Protein abundance in Chinese hamster CHO-K1 cells on day 3 of bioreactor fed-batch culture (rows 1–228 of 913)

CHO-K1 cells are a Chinese hamster ovary line and the main host for producing recombinant therapeutic proteins. Here the cells were grown as fed-batch cultures in 2 L bioreactors and sampled daily. This page covers whole-cell lysates taken on day 3, early in the cultivation when the cells are still growing.

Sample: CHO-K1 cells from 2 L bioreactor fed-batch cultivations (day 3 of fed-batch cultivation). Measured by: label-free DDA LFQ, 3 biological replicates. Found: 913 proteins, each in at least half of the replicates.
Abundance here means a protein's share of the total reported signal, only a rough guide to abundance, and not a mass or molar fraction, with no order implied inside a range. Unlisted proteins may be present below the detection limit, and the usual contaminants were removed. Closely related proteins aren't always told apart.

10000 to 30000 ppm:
gene	protein_id	name
Aldoa	G3I4H6	Fructose-bisphosphate aldolase
Cct2	G3HZ42	T-complex protein 1 subunit beta
Cct3	G3HG83	T-complex protein 1 subunit gamma
Cfl1	G3IDM2	Cofilin-1
H671_1g3330	G3HQP8	Tubulin beta chain
H671_3g10393	G3I5L3	Annexin
H671_7g18350	G3GXB0	Rho GDP-dissociation inhibitor 1
Hsp90b1	G3HQM6	Endoplasmin
HSPA5	G3I8R9	Endoplasmic reticulum chaperone BiP
I79_001469	G3GUU5	Transketolase
I79_002427	G3GXD7	Fatty acid synthase
I79_009782	G3HGP4	Acetyl-CoA acetyltransferase, cytosolic
I79_010526	G3HIQ1	Peptidyl-prolyl cis-trans isomerase
I79_017373	G3I1V4	Bifunctional purine biosynthesis protein PURH
I79_017480	Q06BU8	L-lactate dehydrogenase
P4hb	A0A061I0G5	Protein disulfide-isomerase
Serpinh1	G3IDD4	Serpin H1

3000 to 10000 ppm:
gene_name	accession	protein_name
Aars	G3IG23	Alanyl-tRNA synthetase, cytoplasmic
Akr1b3	G3HH30	Aldose reductase
Calm1	A0A061HUH1	Caltractin-like protein
Cap1	G3HN88	Adenylyl cyclase-associated protein
Cct6a	G3I2M1	T-complex protein 1 subunit zeta
Clic1	G3HZF4	Chloride intracellular channel protein
Cltc	G3HJ89	Clathrin heavy chain
Cndp2	G3I692	Cytosolic non-specific dipeptidase
Cse1l	G3HES3	Exportin-2
Gdi2	G3GR73	Rab GDP dissociation inhibitor
H671_1g1638	A0A061IQ68	Tropomyosin alpha-1 chain-like protein
H671_1g3008	A0A061ILB4	S-(hydroxymethyl)glutathione dehydrogenase
H671_1g3381	G3HUU6	Protein S100
H671_3g9879	G3I3H2	60S acidic ribosomal protein P2
H671_4g13227	A0A061I4R8	Heat shock protein Hsp20 containing protein
H671_5g14786	G3H4Z5	C-1-tetrahydrofolate synthase, cytoplasmic
Hdlbp	G3H4V0	Vigilin
Hmgcs1	G3HMY0	3-hydroxy-3-methylglutaryl coenzyme A synthase
Hsph1	A0A061I835	Heat shock protein
Hyou1	G3I973	Hypoxia up-regulated protein 1
I79_000830	G3GT56	Trifunctional purine biosynthetic protein adenosine-3
I79_001211	G3GU60	Phosphatidylethanolamine-binding protein 1
I79_002954	G3GYP9	Peroxiredoxin-1
I79_005005	G3H412	Proliferating cell nuclear antigen
I79_006338	G3H7K5	T-complex protein 1 subunit epsilon
I79_006488	G3H7Z2	Transgelin
I79_007263	A0A061I397	Malate dehydrogenase
I79_007504	G3HAP7	Glutathione synthetase
I79_007616	G3HB04	Protein disulfide-isomerase A6
I79_008337	G3HCW9	Peroxiredoxin-2
I79_008638	G3HDQ2	Malate dehydrogenase
I79_009386	G3HFM4	Filamin-B
I79_009786	G3HGP6	T-complex protein 1 subunit alpha
I79_012486	G3HNY5	Phosphoglycerate kinase
I79_012581	G3HP75	D-3-phosphoglycerate dehydrogenase
I79_014791	G3HV18	60S ribosomal protein L12
I79_015737	G3HXL1	Poly(RC)-binding protein 1
I79_018157	G3I3Y6	Glutathione S-transferase P
I79_018538	G3I4Z7	Galectin
I79_018648	G3I5A4	Annexin
I79_020676	G3IAQ0	Alpha-enolase
I79_021872	G3IDT6	Protein disulfide-isomerase A4
I79_022246	G3IEU2	Protein DJ-1
I79_022400	G3IF80	Nucleolin
I79_023445	G3IHY5	6-phosphogluconate dehydrogenase, decarboxylating
I79_024805	G3ILN5	Reticulocalbin-3
Myh9	A0A061IL44	Myosin-9
Npm1	G3IBF1	Nucleophosmin
Pa2g4	G3HRK0	Proliferation-associated protein 2G4
Rpl3	G3I2I9	60S ribosomal protein L3
Rpl6	A0A061I4E9	60S ribosomal protein L6
Rpl8	G3IN18	60S ribosomal protein L8
Rps3a1	G3HKG8	40S ribosomal protein S3a
Rpsa	G3HQX0	Laminin receptor
Stip1	G3I877	Stress-induced-phosphoprotein 1
Uba1	G3IBG3	Ubiquitin activating enzyme E1
Usp5	G3GUP7	Ubiquitinyl hydrolase 1

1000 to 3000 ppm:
gene	protein_id	protein
Abce1	G3H9G4	ATP-binding cassette sub-family E member 1
Abcf1	A0A061INL5	ATP-binding cassette sub-family F member 1-like protein
Adsl	G3HW06	Adenylosuccinate lyase
Ahcy	G3HAN8	Adenosylhomocysteinase
Ahsa1	G3H638	Activator of 90 kDa heat shock protein ATPase-like 1
Arcn1	G3I5S7	Coatomer subunit delta
Arpc1b	G3I390	Actin-related protein 2/3 complex subunit
Cat	G3GYY6	Catalase
CHCR2	Q924V2	Carbonyl reductase 2
Copa	G3H7Y0	Coatomer subunit alpha
Crip2	G3H3B2	Cysteine-rich protein 2
Csrp1	G3H3I9	Cysteine and glycine-rich protein 1
Ddb1	G3II69	DNA damage-binding protein 1
Ddx3x	G3GSH5	ATP-dependent RNA helicase DDX3X
Dpp3	G3I2H0	Dipeptidyl peptidase 3
Eef1b2	G3HDL6	Elongation factor 1-beta
Eef1d	G3I5H3	Elongation factor 1-delta
EIF3D	A0A061IEG5	Eukaryotic translation initiation factor 3 subunit D
Eif3g	G3H6E1	Eukaryotic translation initiation factor 3 subunit G
Eif4g1	G3I306	Eukaryotic translation initiation factor 4 gamma 1
Esd	G3I3W4	S-formylglutathione hydrolase
G6pdx	G4Y369	Glucose-6-phosphate 1-dehydrogenase
H671_1g1140	A0A061IMX3	Inositol-3-phosphate synthase 1-like protein
H671_1g1559	A0A061ILP9	Dynactin subunit 2-like isoform 1
H671_1g1934	G3HIS0	26S proteasome non-ATPase regulatory subunit 6
H671_1g2647	G3H4D3	6-phosphogluconolactonase
H671_1g2904	A0A098KXB1	Cytosol aminopeptidase-like protein
H671_2g5770	A0A061IJG8	Prostaglandin reductase 1-like protein
H671_2g6173	A0A061IEW1	Nuclear migration protein nudC-like protein
H671_3g10414	G3ICW1	Osteoclast-stimulating factor 1
H671_3g8924	G3HXY1	PDZ and LIM domain protein 1
H671_3g9657	A0A061ID46	Neutral alpha-glucosidase AB isoform 1
H671_3g9701	G3I4W7	Cathepsin D
H671_3g9883	G3I3G8	Transaldolase
H671_4g11813	G3H284	Endoplasmic reticulum resident protein 29
H671_4g12888	A0A061I6D0	DNA helicase
H671_5g13754	A0A061I3N6	Prefoldin subunit 2-like protein
Hnrnpab	G3H2E2	Heterogeneous nuclear ribonucleoprotein A/B
Hnrnpd	G3I782	Heterogeneous nuclear ribonucleoprotein D0
Hnrnpf	G3HKT3	Hnrpf protein
Hspe1	A0A061ID29	Heat shock protein
I79_000033	G3GR90	Isopentenyl-diphosphate Delta-isomerase 1
I79_000086	G3GRE1	Bifunctional aminoacyl-tRNA synthetase
I79_000224	G3GRT0	Adenine phosphoribosyltransferase
I79_000619	G3GSK4	Serine/threonine-protein kinase PAK 2
I79_000779	G3GT06	T-complex protein 1 subunit theta
I79_001345	G3GUI3	Peptidylprolyl isomerase
I79_002261	G3GWX6	Leukocyte elastase inhibitor A
I79_002575	G3GXT2	CAD protein
I79_002708	G3GY52	Phosphoribosylformylglycinamidine synthase
I79_002952	G3GYP7	Alcohol dehydrogenase
I79_003304	G3GZL7	Calcyclin-binding protein
I79_003541	G3H066	V-type proton ATPase catalytic subunit A
I79_003742	G3H0S4	Sorbitol dehydrogenase
I79_004663	A0A061HZQ1	Cytoplasmic dynein 1 heavy chain 1
I79_005451	G3H576	Annexin
I79_005709	G3H5W4	60S ribosomal protein L23
I79_005880	G3H6C5	Hsp90 co-chaperone Cdc37
I79_005991	G3H6M5	Fumarate hydratase
I79_006289	G3H7F8	Acidic leucine-rich nuclear phosphoprotein 32 family member B
I79_006363	G3H7M8	Heterogeneous nuclear ribonucleoprotein U
I79_006764	G3H8Q4	Acidic leucine-rich nuclear phosphoprotein 32 family member A
I79_006852	G3H8W5	6-phosphofructokinase
I79_006890	G3H928	Adenylate kinase 2, mitochondrial
I79_007520	G3HAR2	Copine-1
I79_007989	G3HC39	Farnesyl pyrophosphate synthetase
I79_008220	G3HCK9	Far upstream element-binding protein 2
I79_009139	G3HEZ0	Stress-70 protein, mitochondrial
I79_009349	G3HFJ1	Scavenger mRNA-decapping enzyme DcpS
I79_010394	G3HID3	Coatomer subunit gamma
I79_010870	G3HJM2	Glycyl-tRNA synthetase
I79_011006	G3HK00	Guanine nucleotide-binding protein subunit beta-2-like 1
I79_012342	G3HNK4	Dihydropyrimidinase-related protein 2
I79_012448	G3HNV4	Triosephosphate isomerase
I79_012882	G3HPZ5	Macrophage-capping protein
I79_013121	G3HQL6	Thioredoxin reductase 1, cytoplasmic
I79_013474	G3HRN0	ATP synthase subunit beta
I79_013488	G3HRP2	Protein canopy-like 2
I79_013776	G3HSE5	Coatomer subunit beta
I79_014532	G3HUC4	Sushi, von Willebrand factor type A, EGF and pentraxin domain-containing protein 1
I79_014638	G3HUM5	SUMO-activating enzyme subunit 2
I79_015854	G3HXU0	Tubulin--tyrosine ligase-like protein 12
I79_017958	G3I3F3	Ribonuclease inhibitor
I79_018166	G3I3Z5	Coronin
I79_020377	G3I9W6	60S ribosomal protein L29
I79_021963	G3IE21	Aldose reductase-related protein 2
I79_022378	G3IF62	Ras GTPase-activating-like protein IQGAP1
I79_023509	G3II47	Aconitate hydratase, mitochondrial
I79_024458	G3IKQ5	Pyridoxal kinase
I79_024849	G3ILS7	26S proteasome non-ATPase regulatory subunit 5
Ilf3	G3H6B5	Interleukin enhancer-binding factor 3
Impdh2	A0A061I4E3	Inosine-5-monophosphate dehydrogenase
Kif5b	A0A061IA72	Kinesin-like protein
Mapre1	G3HE84	Microtubule-associated protein RP/EB family member 1
mCG_6739	G3HGW7	40S ribosomal protein S21
Mcm2	G3H7V9	DNA helicase
Mcm4	G3I2I1	DNA helicase
MTAP	G3I0I7	S-methyl-5-thioadenosine phosphorylase
Myh10	G3GY44	Myosin-10
Nap1l1	A0A061IHW7	Nucleosome assembly protein 1-like 1 isoform 1
Nsfl1c	G3H6Y6	NSFL1 cofactor p47
Pdcd6ip	G3H2N6	Programmed cell death 6-interacting protein
Pdia3	Q91Z81	Protein disulfide-isomerase
Psmd13	A0A098KXC9	26S proteasome non-ATPase regulatory subunit 13-like protein
Psmd14	G3I179	26S proteasome non-ATPase regulatory subunit 14
Psmd2	A0A061IBI6	26S proteasome non-ATPase regulatory subunit 2-like protein
Psmd7	G3I018	26S proteasome non-ATPase regulatory subunit 7
Q9QVA0	Q9QVA0	Glutathione S-transferase PI
Rexo2	G3I230	Oligoribonuclease, mitochondrial
Rpl11	G3HMV2	60S ribosomal protein L11
Rpl13	G3GRR8	60S ribosomal protein L13
Rpl9	G3ILP4	60S ribosomal protein L9
Rps19	A0A061HVT8	40S ribosomal protein S19-like protein
Rps2	G3HBP8	40S ribosomal protein S2
Rtcb	A0A061IPK2	tRNA-splicing ligase RtcB homolog
Sars	A0A061INU9	Seryl-tRNA synthetase, cytoplasmic isoform 2
Ssb	G3GU92	Lupus La protein-like
Strap	G3H9Z4	Serine-threonine kinase receptor-associated protein
Tnpo1	A0A061ILI4	Transportin-1-like protein
Tpm3	G3HC01	Tropomyosin alpha-3 chain
Txndc5	G3HD97	Thioredoxin domain-containing protein 5
Tyms	G3IFY1	Thymidylate synthase
Wars	G3HIX6	Tryptophanyl-tRNA synthetase, cytoplasmic
Xpnpep1	G3IAG0	Xaa-Pro aminopeptidase 1
Ywhab	G3HLS2	14-3-3 protein beta/alpha
Ywhaz	G3HKZ1	14-3-3 protein zeta/delta

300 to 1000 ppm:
gene	accession	name
aco1	A0A061IHU7	Cytoplasmic aconitate hydratase-like protein
Adss	V5QSN9	Adenylosuccinate synthetase isozyme 2
Carhsp1	G3GVM9	Calcium-regulated heat stable protein 1
Edc4	G3HKX1	Enhancer of mRNA-decapping protein 4
Eif2s3x	G3HQ45	Eukaryotic translation initiation factor 2 subunit 3
H671_1g1182	A0A061IRD9	AP complex subunit beta
H671_1g2495	A0A061IQ35	V-type proton ATPase subunit B, brain isoform-like protein
H671_3g10055	G3HXW9	Alpha-centractin
H671_3g9531	G3GZZ0	Aspartate aminotransferase
H671_4g13282	G3IB71	Glutaminyl-tRNA synthetase
I79_002145	G3GWL7	Ribosomal L1 domain-containing protein 1
I79_002584	G3GXU1	Protein phosphatase 1G
I79_003758	G3H0T9	Huntingtin-interacting protein K
I79_004057	G3H1K9	Alpha-actinin-1
I79_006047	G3H6S8	Inorganic pyrophosphatase
I79_007819	G3HBI9	Leukotriene A-4 hydrolase
I79_013759	G3HSC9	60S ribosomal protein L7
I79_016807	G3I0C8	Acetyl-CoA acetyltransferase, mitochondrial
I79_025923	G3IPK9	Adenylate kinase 2, mitochondrial
Kpna2	G3HCT1	Importin subunit alpha
Metap2	G3HBJ9	Methionine aminopeptidase 2
Naa15	G3HAT2	NMDA receptor-regulated protein 1
Ppp2r1b	G3H2G5	Serine/threonine-protein phosphatase 2A 65 kDa regulatory subunit A beta isoform
Psma2	G3HSF3	Proteasome subunit alpha type
Psma6	A0A061I2E1	Proteasome subunit alpha type
Rpl18a	A0A061IJV0	60S ribosomal protein L18a
Sf3b3	G3HAF4	Splicing factor 3B subunit 3
St13	G3I539	Hsc70-interacting protein

Secretory-pathway chaperones and folding enzymes rank near the top, including BiP, endoplasmin, protein disulfide-isomerase and the collagen chaperone serpin H1. Several subunits of the CCT chaperonin are also prominent. So are enzymes of glycolysis, the pentose phosphate pathway and lipid synthesis, such as transketolase, fatty acid synthase and HMG-CoA synthase, which fits rapidly growing cultured cells.